**Centrosomal protein of 120 kDa (CEP120), Homo sapiens**

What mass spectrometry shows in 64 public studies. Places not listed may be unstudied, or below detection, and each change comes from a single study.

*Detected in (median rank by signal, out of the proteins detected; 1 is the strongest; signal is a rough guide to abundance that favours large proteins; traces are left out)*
ovarian tumor [rank 2000 of 8900 (1 study)]
HMC3 cells [rank 2500 of 8200 (1 study)]
D283 Med cells [rank 3300 of 9600 (1 study)]
blastocyst [rank 2600 of 5800 (1 study)]
KBM-7 cells [rank 3600 of 7500 (1 study)]
skin tumor [rank 3400 of 6500 (1 study)]
CD4+ T cells [rank 3900 of 7700 (1 study)]
RC-K8 cells [rank 4000 of 7800 (1 study)]
naive T cells [rank 3400 of 5400 (1 study)]
peripheral blood mononuclear cells [rank 3500 of 5900 (3 studies, 2400 to 4100)]
K562 cells [rank 4000 of 7300 (3 studies, 2200 to 4500)]
memory T cells [rank 3500 of 5500 (1 study)]
1321N1 cells [rank 5000 of 11000 (1 study)]
HaCaT cells [rank 4000 of 6600 (1 study)]
OCI-Ly1 cells [rank 4400 of 7900 (1 study)]
HEK293T cells [rank 4400 of 8100 (3 studies, 3700 to 5000)]
HAP1 cells [rank 4200 of 7100 (2 studies, 4000 to 4400)]
HaCaT cells (Homo sapiens with Human alphaherpesvirus 1) [rank 4200 of 6600 (1 study)]
2-cell embryo [rank 4100 of 6100 (1 study)]
HEK293 Flp-In cells [rank 4900 of 8400 (1 study)]
NCI-H929 cells [rank 5100 of 8500 (1 study)]
RKO cells [rank 4900 of 7300 (1 study)]
COR-L24 cells [rank 5300 of 8500 (1 study)]
MM.1S cells [rank 5300 of 8300 (1 study)]
articular chondrocytes [rank 4900 of 7200 (1 study)]
medulloblastoma [rank 5400 of 8200 (1 study)]
medulloblastoma tumor [rank 5500 of 8300 (1 study)]
NB1 cells [rank 5600 of 8300 (2 studies, 4400 to 6700)]
JJN-3 cells [rank 5700 of 8400 (1 study)]
MDA-MB-468 cells [rank 6500 of 11000 (1 study)]
HT-1080 cells [rank 5900 of 8900 (1 study)]
T-REx-293 cells [rank 6000 of 8900 (1 study)]
IMR-90 cells [rank 5900 of 8500 (1 study)]
HEK293 cells [rank 6000 of 8900 (3 studies, 4700 to 7100)]
embryoid bodies [rank 6300 of 9500 (1 study)]
SH-SY5Y cells [rank 6400 of 9400 (1 study)]
LS180 cells [rank 7100 of 11000 (1 study)]
iPSC-derived cardiomyocytes [rank 7200 of 11000 (1 study)]
HCT116 cells [rank 7200 of 11000 (1 study)]

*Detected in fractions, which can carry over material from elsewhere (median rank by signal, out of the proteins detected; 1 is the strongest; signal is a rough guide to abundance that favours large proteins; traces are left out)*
KE-37 cells, centrosomes [rank 65 of 3000 (1 study)]

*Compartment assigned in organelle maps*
mitochondrion (UniProt gives cytoplasm and cytoskeleton) [NCI-H1975 cells, NCI-H2009 cells, NCI-H727 cells]
centrosome [HEK293 cells]

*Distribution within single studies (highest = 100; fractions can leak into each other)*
BT-549 cells 100, MCF7 cells 75, HCC70 cells 70, HCC1569 cells 69, down to HCC1937 cells 56

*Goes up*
covalent PIN1 inhibitor CL71 vs DMSO [cultured human cells]: 1.4-fold (n=2)
MG132 (from 2 h after infection) vs no MG132, in vaccinia virus infection at 12 h [human HFFF-TERT fibroblasts]: 1.3-fold (n=3)
day 2 vs day 0 of neuronal differentiation [H9 human embryonic stem cells differentiating into induced neurons by NGN2 induction]: 1.4-fold (n=2)
day 4 vs day 0 of neuronal differentiation [H9 human embryonic stem cells differentiating into induced neurons by NGN2 induction]: 1.4-fold (n=2)
day 6 vs day 0 of neuronal differentiation [H9 human embryonic stem cells differentiating into induced neurons by NGN2 induction]: 1.4-fold (n=2)
day 8 vs day 0 of neuronal differentiation [H9 human embryonic stem cells differentiating into induced neurons by NGN2 induction]: 1.5-fold (n=2); this study has 2 more such comparisons
day 3 of neuronal differentiation vs undifferentiated iPSCs [human KOLF2.1J iPSCs differentiated into neurons in culture]: 3.8-fold (n=5)
day 14 of neuronal differentiation vs undifferentiated iPSCs [human KOLF2.1J iPSCs differentiated into neurons in culture]: 3.7-fold (n=5)
chronic BRAF-inhibitor resistant vs parental, both DMSO-treated [human K029A melanoma cells]: 1.4-fold (n=3)
IFN-γ (48 h) vs no IFN-γ, both with negative control siRNA [human NCI-H1944 lung adenocarcinoma cells]: 1.4-fold (n=3)
IFN-γ (48 h) vs no IFN-γ, both with PTP4A1 siRNA [human NCI-H1944 lung adenocarcinoma cells]: 1.4-fold (n=3)
vvDD-IL2 vaccinia virus infection vs mock [human PANC-1 pancreatic carcinoma cells]: 1.4-fold (n=4)
compound T (48 h) vs DMSO [human PC3 cells]: 1.7-fold (n=3)

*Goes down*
EBV infection (2 days) vs uninfected [primary B cells isolated from human peripheral blood and cultured]: 1.8-fold (n=3)
EBV infection (4 days) vs uninfected [primary B cells isolated from human peripheral blood and cultured]: 3.7-fold (n=3)
EBV infection (7 days) vs uninfected [primary B cells isolated from human peripheral blood and cultured]: 3.6-fold (n=3)
EBV infection (14 days) vs uninfected [primary B cells isolated from human peripheral blood and cultured]: 3.4-fold (n=3)
EBV infection (28 days) vs uninfected [primary B cells isolated from human peripheral blood and cultured]: 3.3-fold (n=3)
STIL vs FOXJ1-negative epithelium [laser-microdissected epithelial cells from human fallopian tube lesions and high-grade serous carcinoma]: 1.6-fold (n=8)
replicative senescent vs proliferative, both ATP-supplemented [NP-40-insoluble fraction of human IMR90 lung fibroblasts]: 3.9-fold (n=4)
induced hepatocytes vs iPSCs, both control [induced hepatocytes differentiated from human iPSCs in culture vs human induced pluripotent stem cells]: quantified only in iPSC control (n=5)
day 13 of differentiation vs day 0 iPSCs [human Ff-I01 iPSCs differentiated into hepatocyte-like cells in 2D culture]: 2.1-fold (n=3)
day 21 of differentiation vs day 0 iPSCs [human Ff-I01 iPSCs differentiated into hepatocyte-like cells in 2D culture]: 2.6-fold (n=3)
RMC-7977 (24 h) vs DMSO [human PANC-1 pancreatic cancer cells]: 1.6-fold (n=3)
differentiation for 10 days vs undifferentiated, wild type [human SH-SY5Y neuroblastoma cells]: 2.7-fold (n=3)
reconditioning with whole blood vs decellularized [tissue-engineered human veins]: 1.5-fold (n=15)

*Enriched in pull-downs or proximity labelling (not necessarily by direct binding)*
organic solvent extraction followed by Ti4+-IMAC capture vs total cell lysate [human 293T cells]: quantified only in Ti4+-IMAC capture (n=3)
late endosome/lysosome APEX2 (LAMTOR1) vs cytosolic APEX2 (NES) [streptavidin pull-downs of APEX2-biotinylated proteins from human HEK293T cells]: 3-fold (n=3)

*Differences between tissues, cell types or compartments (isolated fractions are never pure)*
nucleus vs cytosol, resting cells [Homo sapiens CD4+ T cells]: 5-fold higher (n=3)
FOXJ1-positive vs FOXJ1-negative epithelium [laser-microdissected epithelial cells from human fallopian tube lesions and high-grade serous carcinoma]: 2.1-fold higher (n=25)
nuclear vs cytoplasmic fraction, mock-infected [Homo sapiens foreskin fibroblasts]: 4.1-fold higher (n=3)

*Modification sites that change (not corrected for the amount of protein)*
S380 phosphorylation (Q8N960): 10% serum (10 min) vs untreated [human MIA PaCa-2 cells]: 30-fold lower (n=4)
S384 phosphorylation (Q8N960): 10% serum (10 min) vs untreated [human MIA PaCa-2 cells]: 27-fold lower (n=4)
T368 phosphorylation (Q8N960): LB-100 (4 µM, 12 h) vs untreated [human SW-480 colorectal adenocarcinoma cells]: 2.3-fold higher (n=4)
T400 phosphorylation (Q8N960): copanlisib plus subasumstat (24 h) vs vehicle control (24 h) [human pancreatic ductal adenocarcinoma cells]: 1.6-fold higher (n=3)